**Proteome of cultured primary human internal thoracic artery endothelial cells (rows 1–301 of 3010)**

Commercial primary endothelial cells from the human internal thoracic (internal mammary) artery, a vessel that resists atherosclerosis and is widely used as a coronary bypass graft, were grown to near confluence and kept for 24 hours in serum-free medium under static conditions. Whole-cell RIPA lysates were digested with trypsin and analysed by label-free shotgun proteomics on a timsTOF Pro. Contrary to the usual attribution of this artery's resistance to a protective endothelial phenotype, the study found no protein marker distinguishing these cells from coronary artery endothelial cells, only minor eNOS protein differences, and stronger pro-inflammatory signatures in these cells.

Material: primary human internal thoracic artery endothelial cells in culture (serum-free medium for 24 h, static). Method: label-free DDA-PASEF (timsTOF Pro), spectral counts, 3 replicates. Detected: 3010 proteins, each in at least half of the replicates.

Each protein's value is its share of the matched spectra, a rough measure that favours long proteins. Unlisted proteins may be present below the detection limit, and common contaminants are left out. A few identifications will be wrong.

| Gene name | Description | Share (%) |
| --- | --- | --- |
| AHNAK | Neuroblast differentiation-associated protein AHNAK | 1.1 |
| PLEC | Plectin | 0.73 |
| FLNB | Filamin-B | 0.68 |
| DYNC1H1 | Cytoplasmic dynein 1 heavy chain 1 | 0.57 |
| FLNA | Filamin-A | 0.56 |
| TLN1 | Talin-1 | 0.47 |
| VWF | von Willebrand factor | 0.47 |
| SPTAN1 | Spectrin alpha chain, non-erythrocytic 1 | 0.46 |
| MYH9 | Myosin-9 | 0.45 |
| SPTBN1 | Spectrin beta chain, non-erythrocytic 1 | 0.44 |
| HSPG2 | Basement membrane-specific heparan sulfate proteoglycan core protein | 0.42 |
| VIM | Vimentin | 0.39 |
| CLTC | Clathrin heavy chain 1 | 0.38 |
| PRKDC | DNA-dependent protein kinase catalytic subunit | 0.33 |
| FLNC | Filamin-C | 0.31 |
| VCP | Transitional endoplasmic reticulum ATPase | 0.29 |
| MYOF | Myoferlin | 0.29 |
| ACTN1 | Alpha-actinin-1 | 0.29 |
| IQGAP1 | Ras GTPase-activating-like protein IQGAP1 | 0.27 |
| MSN | Moesin | 0.27 |
| MMRN1 | Multimerin-1 | 0.26 |
| EEF2 | Elongation factor 2 | 0.25 |
| ACTB | Actin, cytoplasmic 1 | 0.25 |
| HSP90B1 | Endoplasmin | 0.24 |
| HSPA5 | Endoplasmic reticulum chaperone BiP | 0.24 |
| VCL | Vinculin | 0.24 |
| HSP90AA1 | Heat shock protein HSP 90-alpha | 0.24 |
| LMNA | Prelamin-A/C | 0.24 |
| ANXA2 | Annexin A2 | 0.23 |
| GAPDH | Glyceraldehyde-3-phosphate dehydrogenase | 0.23 |
| PKM | Pyruvate kinase PKM | 0.21 |
| PDIA3 | Protein disulfide-isomerase A3 | 0.21 |
| ACTN4 | Alpha-actinin-4 | 0.21 |
| HSPD1 | 60 kDa heat shock protein, mitochondrial | 0.21 |
| HSPA8 | Heat shock cognate 71 kDa protein | 0.2 |
| DYSF | Dysferlin | 0.2 |
| MVP | Major vault protein | 0.2 |
| TKT | Transketolase | 0.2 |
| PDIA4 | Protein disulfide-isomerase A4 | 0.2 |
| P4HB | Protein disulfide-isomerase | 0.2 |
| ANPEP | Aminopeptidase N | 0.19 |
| GANAB | Neutral alpha-glucosidase AB | 0.19 |
| GDI2 | Rab GDP dissociation inhibitor beta | 0.19 |
| PECAM1 | Platelet endothelial cell adhesion molecule | 0.19 |
| PLS3 | Plastin-3 | 0.19 |
| COPA | Coatomer subunit alpha | 0.18 |
| DPYSL2 | Dihydropyrimidinase-related protein 2 | 0.18 |
| ENO1 | Alpha-enolase | 0.18 |
| THBS1 | Thrombospondin-1 | 0.18 |
| ATP5F1B | ATP synthase F(1) complex subunit beta, mitochondrial | 0.17 |
| PFKP | ATP-dependent 6-phosphofructokinase, platelet type | 0.17 |
| EPRS1 | Bifunctional glutamate/proline--tRNA ligase | 0.17 |
| AKAP12 | A-kinase anchor protein 12 | 0.17 |
| ANXA6 | Annexin A6 | 0.17 |
| STIP1 | Stress-induced-phosphoprotein 1 | 0.17 |
| SNRNP200 | U5 small nuclear ribonucleoprotein 200 kDa helicase | 0.17 |
| NES | Nestin | 0.17 |
| FASN | Fatty acid synthase | 0.17 |
| EEA1 | Early endosome antigen 1 | 0.17 |
| CAP1 | Adenylyl cyclase-associated protein 1 | 0.17 |
| WDR1 | WD repeat-containing protein 1 | 0.16 |
| CTNNA1 | Catenin alpha-1 | 0.16 |
| TGM2 | Protein-glutamine gamma-glutamyltransferase 2 | 0.16 |
| HSP90AB1 | Heat shock protein HSP 90-beta | 0.16 |
| HNRNPU | Heterogeneous nuclear ribonucleoprotein U | 0.16 |
| PGD | 6-phosphogluconate dehydrogenase, decarboxylating | 0.16 |
| LRPPRC | Leucine-rich PPR motif-containing protein, mitochondrial | 0.16 |
| TUBB | Tubulin beta chain | 0.16 |
| COPB1 | Coatomer subunit beta | 0.16 |
| CCT7 | T-complex protein 1 subunit eta | 0.15 |
| TUBA1B | Tubulin alpha-1B chain | 0.15 |
| CKAP4 | Cytoskeleton-associated protein 4 | 0.15 |
| HADHA | Trifunctional enzyme subunit alpha, mitochondrial | 0.15 |
| XRCC6 | X-ray repair cross-complementing protein 6 | 0.15 |
| ILF3 | Interleukin enhancer-binding factor 3 | 0.15 |
| TXNRD1 | Thioredoxin reductase 1, cytoplasmic | 0.15 |
| NCL | Nucleolin | 0.15 |
| G6PD | Glucose-6-phosphate 1-dehydrogenase | 0.15 |
| MAP4 | Microtubule-associated protein 4 | 0.15 |
| ANXA5 | Annexin A5 | 0.14 |
| DHX9 | ATP-dependent RNA helicase A | 0.14 |
| EEF1A1 | Elongation factor 1-alpha 1 | 0.14 |
| ATP1A1 | Sodium/potassium-transporting ATPase subunit alpha-1 | 0.14 |
| ALDOA | Fructose-bisphosphate aldolase A | 0.14 |
| HNRNPA1 | Heterogeneous nuclear ribonucleoprotein A1 | 0.14 |
| KTN1 | Kinectin | 0.14 |
| CCT2 | T-complex protein 1 subunit beta | 0.14 |
| CTNND1 | Catenin delta-1 | 0.14 |
| CCT3 | T-complex protein 1 subunit gamma | 0.14 |
| DDX17 | Probable ATP-dependent RNA helicase DDX17 | 0.14 |
| HYOU1 | Hypoxia up-regulated protein 1 | 0.14 |
| HDLBP | Vigilin | 0.14 |
| UBA1 | Ubiquitin-like modifier-activating enzyme 1 | 0.13 |
| PGK1 | Phosphoglycerate kinase 1 | 0.13 |
| RPN1 | Dolichyl-diphosphooligosaccharide--protein glycosyltransferase subunit 1 | 0.13 |
| EHD2 | EH domain-containing protein 2 | 0.13 |
| MYO1C | Unconventional myosin-Ic | 0.13 |
| LMNB1 | Lamin-B1 | 0.13 |
| MACF1 | Microtubule-actin cross-linking factor 1, isoforms 1/2/3/4/5 | 0.13 |
| FSCN1 | Fascin | 0.13 |
| TPR | Nucleoprotein TPR | 0.13 |
| TPM4 | Tropomyosin alpha-4 chain | 0.13 |
| CANX | Calnexin | 0.13 |
| COPG1 | Coatomer subunit gamma-1 | 0.13 |
| ALDH1A1 | Aldehyde dehydrogenase 1A1 | 0.13 |
| MAP1B | Microtubule-associated protein 1B | 0.13 |
| CCT8 | T-complex protein 1 subunit theta | 0.13 |
| COPB2 | Coatomer subunit beta' | 0.13 |
| MCAM | Cell surface glycoprotein MUC18 | 0.13 |
| UGGT1 | UDP-glucose:glycoprotein glucosyltransferase 1 | 0.13 |
| ATP5F1A | ATP synthase F(1) complex subunit alpha, mitochondrial | 0.13 |
| ANXA1 | Annexin A1 | 0.13 |
| GPI | Glucose-6-phosphate isomerase | 0.13 |
| YWHAZ | 14-3-3 protein zeta/delta | 0.12 |
| NAMPT | Nicotinamide phosphoribosyltransferase | 0.12 |
| HSD17B4 | Peroxisomal multifunctional enzyme type 2 | 0.12 |
| CALD1 | Caldesmon | 0.12 |
| RRBP1 | Ribosome-binding protein 1 | 0.12 |
| TXNDC5 | Thioredoxin domain-containing protein 5 | 0.12 |
| HK1 | Hexokinase-1 | 0.12 |
| PSMD2 | 26S proteasome non-ATPase regulatory subunit 2 | 0.12 |
| XRCC5 | X-ray repair cross-complementing protein 5 | 0.12 |
| DDX1 | ATP-dependent RNA helicase DDX1 | 0.12 |
| HHIP | Hedgehog-interacting protein | 0.12 |
| VPS35 | Vacuolar protein sorting-associated protein 35 | 0.12 |
| HNRNPK | Heterogeneous nuclear ribonucleoprotein K | 0.12 |
| KIF5B | Kinesin-1 heavy chain | 0.12 |
| HSPA9 | Stress-70 protein, mitochondrial | 0.12 |
| ITGB1 | Integrin beta-1 | 0.12 |
| KPNB1 | Importin subunit beta-1 | 0.12 |
| LDHB | L-lactate dehydrogenase B chain | 0.12 |
| RPL4 | Large ribosomal subunit protein uL4 | 0.12 |
| WARS1 | Tryptophan--tRNA ligase, cytoplasmic | 0.12 |
| IPO5 | Importin-5 | 0.12 |
| PPP1CA | Serine/threonine-protein phosphatase PP1-alpha catalytic subunit | 0.12 |
| IMPDH2 | Inosine-5'-monophosphate dehydrogenase 2 | 0.11 |
| CAND1 | Cullin-associated NEDD8-dissociated protein 1 | 0.11 |
| PGAM1 | Phosphoglycerate mutase 1 | 0.11 |
| PTBP1 | Polypyrimidine tract-binding protein 1 | 0.11 |
| RPN2 | Dolichyl-diphosphooligosaccharide--protein glycosyltransferase subunit 2 | 0.11 |
| PRDX1 | Peroxiredoxin-1 | 0.11 |
| IMMT | MICOS complex subunit MIC60 | 0.11 |
| SERPINH1 | Serpin H1 | 0.11 |
| ECE1 | Endothelin-converting enzyme 1 | 0.11 |
| LDHA | L-lactate dehydrogenase A chain | 0.11 |
| MTHFD1 | C-1-tetrahydrofolate synthase, cytoplasmic | 0.11 |
| RNH1 | Ribonuclease inhibitor | 0.11 |
| HSPA1A | Heat shock 70 kDa protein 1A | 0.11 |
| PLOD1 | Procollagen-lysine,2-oxoglutarate 5-dioxygenase 1 | 0.11 |
| SEC31A | Protein transport protein Sec31A | 0.11 |
| PXDN | Peroxidasin homolog | 0.11 |
| PSAP | Prosaposin | 0.11 |
| SYNCRIP | Heterogeneous nuclear ribonucleoprotein Q | 0.11 |
| HNRNPA2B1 | Heterogeneous nuclear ribonucleoproteins A2/B1 | 0.11 |
| CCT6A | T-complex protein 1 subunit zeta | 0.11 |
| TRIM25 | E3 ubiquitin/ISG15 ligase TRIM25 | 0.11 |
| HNRNPA3 | Heterogeneous nuclear ribonucleoprotein A3 | 0.1 |
| DDB1 | DNA damage-binding protein 1 | 0.1 |
| SND1 | Staphylococcal nuclease domain-containing protein 1 | 0.1 |
| NPEPPS | Puromycin-sensitive aminopeptidase | 0.1 |
| SWAP70 | Switch-associated protein 70 | 0.1 |
| CTSD | Cathepsin D | 0.1 |
| MATR3 | Matrin-3 | 0.1 |
| CCT5 | T-complex protein 1 subunit epsilon | 0.1 |
| SLC25A5 | ADP/ATP translocase 2 | 0.1 |
| FN1 | Fibronectin | 0.1 |
| LAP3 | Cytosol aminopeptidase | 0.1 |
| ESYT1 | Extended synaptotagmin-1 | 0.1 |
| PRPF8 | Pre-mRNA-processing-splicing factor 8 | 0.1 |
| CAPN2 | Calpain-2 catalytic subunit | 0.1 |
| GLUD1 | Glutamate dehydrogenase 1, mitochondrial | 0.1 |
| PPP2R1A | Serine/threonine-protein phosphatase 2A 65 kDa regulatory subunit A alpha isoform | 0.1 |
| HNRNPM | Heterogeneous nuclear ribonucleoprotein M | 0.1 |
| ARPC2 | Actin-related protein 2/3 complex subunit 2 | 0.1 |
| SSB | Lupus La protein | 0.1 |
| GOT2 | Aspartate aminotransferase, mitochondrial | 0.1 |
| ACLY | ATP-citrate synthase | 0.099 |
| RCN1 | Reticulocalbin-1 | 0.099 |
| SERPINB9 | Serpin B9 | 0.099 |
| DDX3X | ATP-dependent RNA helicase DDX3X | 0.099 |
| CAPN1 | Calpain-1 catalytic subunit | 0.099 |
| SQOR | Sulfide:quinone oxidoreductase, mitochondrial | 0.099 |
| VDAC1 | Non-selective voltage-gated ion channel VDAC1 | 0.098 |
| PDLIM1 | PDZ and LIM domain protein 1 | 0.098 |
| PFKL | ATP-dependent 6-phosphofructokinase, liver type | 0.098 |
| VARS1 | Valine--tRNA ligase | 0.098 |
| YWHAE | 14-3-3 protein epsilon | 0.097 |
| MDH2 | Malate dehydrogenase, mitochondrial | 0.097 |
| PABPC1 | Polyadenylate-binding protein 1 | 0.097 |
| AP2A1 | AP-2 complex subunit alpha-1 | 0.097 |
| SEC23A | Protein transport protein Sec23A | 0.097 |
| FABP5 | Fatty acid-binding protein 5 | 0.097 |
| GLG1 | Golgi apparatus protein 1 | 0.096 |
| LMNB2 | Lamin-B2 | 0.096 |
| SHMT2 | Serine hydroxymethyltransferase, mitochondrial | 0.096 |
| LAMA4 | Laminin subunit alpha-4 | 0.096 |
| ACO2 | Aconitate hydratase, mitochondrial | 0.096 |
| DPYSL3 | Dihydropyrimidinase-related protein 3 | 0.095 |
| GBE1 | 1,4-alpha-glucan-branching enzyme | 0.095 |
| RUVBL1 | RuvB-like 1 | 0.095 |
| PITRM1 | Presequence protease, mitochondrial | 0.095 |
| TPI1 | Triosephosphate isomerase | 0.094 |
| UCHL1 | Ubiquitin carboxyl-terminal hydrolase isozyme L1 | 0.094 |
| RAI14 | Ankycorbin | 0.094 |
| PDCD6IP | Programmed cell death 6-interacting protein | 0.094 |
| CCT4 | T-complex protein 1 subunit delta | 0.094 |
| AP2B1 | AP-2 complex subunit beta | 0.094 |
| CAT | Catalase | 0.093 |
| PRDX6 | Peroxiredoxin-6 | 0.093 |
| EHD1 | EH domain-containing protein 1 | 0.093 |
| ALDH2 | Aldehyde dehydrogenase, mitochondrial | 0.092 |
| SEPTIN7 | Septin-7 | 0.092 |
| CD109 | CD109 antigen | 0.092 |
| JUP | Junction plakoglobin | 0.092 |
| HUWE1 | E3 ubiquitin-protein ligase HUWE1 | 0.092 |
| MOGS | Mannosyl-oligosaccharide glucosidase | 0.092 |
| G3BP1 | Ras GTPase-activating protein-binding protein 1 | 0.091 |
| CCN2 | CCN family member 2 | 0.091 |
| NUCB1 | Nucleobindin-1 | 0.091 |
| LARS1 | Leucine--tRNA ligase, cytoplasmic | 0.09 |
| HSPA4 | Heat shock 70 kDa protein 4 | 0.09 |
| EIF3A | Eukaryotic translation initiation factor 3 subunit A | 0.09 |
| EHD4 | EH domain-containing protein 4 | 0.09 |
| GNAI2 | Guanine nucleotide-binding protein G(i) subunit alpha-2 | 0.09 |
| EIF4A1 | Eukaryotic initiation factor 4A-I | 0.09 |
| PYGB | Glycogen phosphorylase, brain form | 0.089 |
| PLOD2 | Procollagen-lysine,2-oxoglutarate 5-dioxygenase 2 | 0.089 |
| FKBP4 | Peptidyl-prolyl cis-trans isomerase FKBP4 | 0.088 |
| ACTR2 | Actin-related protein 2 | 0.088 |
| CYFIP1 | Cytoplasmic FMR1-interacting protein 1 | 0.088 |
| PPIA | Peptidyl-prolyl cis-trans isomerase A | 0.088 |
| ZYX | Zyxin | 0.087 |
| CFL1 | Cofilin-1 | 0.087 |
| RUVBL2 | RuvB-like 2 | 0.087 |
| CNDP2 | Cytosolic non-specific dipeptidase | 0.087 |
| HADHB | Trifunctional enzyme subunit beta, mitochondrial | 0.087 |
| STRAP | Serine-threonine kinase receptor-associated protein | 0.087 |
| GSN | Gelsolin | 0.086 |
| LTA4H | Leukotriene A-4 hydrolase | 0.086 |
| PRDX4 | Peroxiredoxin-4 | 0.086 |
| PFAS | Phosphoribosylformylglycinamidine synthase | 0.085 |
| TCP1 | T-complex protein 1 subunit alpha | 0.085 |
| EIF3B | Eukaryotic translation initiation factor 3 subunit B | 0.085 |
| PSMD1 | 26S proteasome non-ATPase regulatory subunit 1 | 0.085 |
| DCTN1 | Dynactin subunit 1 | 0.084 |
| PPIB | Peptidyl-prolyl cis-trans isomerase B | 0.084 |
| GCN1 | Stalled ribosome sensor GCN1 | 0.084 |
| RPSA | Small ribosomal subunit protein uS2 | 0.084 |
| HMGB1 | High mobility group protein B1 | 0.084 |
| RAN | GTP-binding nuclear protein Ran | 0.084 |
| SERPINB6 | Serpin B6 | 0.084 |
| RPL7A | Large ribosomal subunit protein eL8 | 0.084 |
| ATP2A2 | Sarcoplasmic/endoplasmic reticulum calcium ATPase 2 | 0.084 |
| RPS3 | Small ribosomal subunit protein uS3 | 0.083 |
| ITGA5 | Integrin alpha-5 | 0.083 |
| ERAP1 | Endoplasmic reticulum aminopeptidase 1 | 0.083 |
| CAVIN1 | Caveolae-associated protein 1 | 0.083 |
| ITGAV | Integrin alpha-V | 0.082 |
| TRIM28 | Transcription intermediary factor 1-beta | 0.082 |
| PSMC5 | 26S proteasome regulatory subunit 8 | 0.082 |
| AARS1 | Alanine--tRNA ligase, cytoplasmic | 0.082 |
| TMEM43 | Transmembrane protein 43 | 0.082 |
| EIF3CL | Eukaryotic translation initiation factor 3 subunit C-like protein | 0.081 |
| NOMO2 | BOS complex subunit NOMO2 | 0.081 |
| PLXND1 | Plexin-D1 | 0.081 |
| MARS1 | Methionine--tRNA ligase, cytoplasmic | 0.081 |
| TAGLN2 | Transgelin-2 | 0.081 |
| LAMB1 | Laminin subunit beta-1 | 0.081 |
| ACTR1A | Alpha-centractin | 0.081 |
| SFPQ | Splicing factor, proline- and glutamine-rich | 0.081 |
| RACK1 | Small ribosomal subunit protein RACK1 | 0.081 |
| PNP | Purine nucleoside phosphorylase | 0.081 |
| RPL3 | Large ribosomal subunit protein uL3 | 0.081 |
| ARCN1 | Coatomer subunit delta | 0.081 |
| CYB5R3 | NADH-cytochrome b5 reductase 3 | 0.081 |
| PSMC1 | 26S proteasome regulatory subunit 4 | 0.08 |
| GARS1 | Glycine--tRNA ligase | 0.08 |
| MAPRE1 | Microtubule-associated protein RP/EB family member 1 | 0.08 |
| FHL2 | Four and a half LIM domains protein 2 | 0.08 |
| TUFM | Elongation factor Tu, mitochondrial | 0.08 |
| ATP6V1A | V-type proton ATPase catalytic subunit A | 0.08 |
| CAPZB | F-actin-capping protein subunit beta | 0.08 |
| HNRNPL | Heterogeneous nuclear ribonucleoprotein L | 0.08 |
| NIBAN2 | Protein Niban 2 | 0.08 |
| HSPB1 | Heat shock protein beta-1 | 0.079 |
| PSMC4 | 26S proteasome regulatory subunit 6B | 0.079 |
| TUBB6 | Tubulin beta-6 chain | 0.079 |
| PGM2 | Phosphopentomutase | 0.079 |
| TJP1 | Tight junction protein 1 | 0.079 |
| RANGAP1 | Ran GTPase-activating protein 1 | 0.079 |
| CCN1 | CCN family member 1 | 0.079 |
| EFEMP1 | EGF-containing fibulin-like extracellular matrix protein 1 | 0.078 |
| CSE1L | Exportin-2 | 0.078 |
| PIR | Pirin | 0.078 |
| CTSB | Cathepsin B | 0.078 |
| SF3B1 | Splicing factor 3B subunit 1 | 0.077 |
| PRMT1 | Protein arginine N-methyltransferase 1 | 0.077 |
| RPLP0 | Large ribosomal subunit protein uL10 | 0.077 |
| IARS1 | Isoleucine--tRNA ligase, cytoplasmic | 0.077 |
| PAICS | Bifunctional phosphoribosylaminoimidazole carboxylase/phosphoribosylaminoimidazole succinocarboxamide synthetase | 0.077 |
| CPT1A | Carnitine O-palmitoyltransferase 1, liver isoform | 0.076 |

Von Willebrand factor and multimerin-1, both stored in endothelial Weibel-Palade bodies, rank near the top together with PECAM1, and the angiopoietin receptor TEK is detected further down. The very top is dominated by large cytoskeletal proteins such as AHNAK, plectin and filamins, which spectral counting tends to favour because of their length. The three replicates are separate cultures of the same commercial cell line, not cells from different donors.